== Neurospora crassa NCU03596 (CRAL/TRIO domain-containing protein) [Q1K7S5] ==

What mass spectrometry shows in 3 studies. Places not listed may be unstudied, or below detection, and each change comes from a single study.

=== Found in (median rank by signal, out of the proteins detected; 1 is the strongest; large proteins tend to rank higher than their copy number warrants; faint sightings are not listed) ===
mycelium | rank 1500 of 3600 (1 study)
cultured cells | rank 2000 of 3200 (2 studies, 1800 to 2200)
conidia | rank 2300 of 3600 (1 study)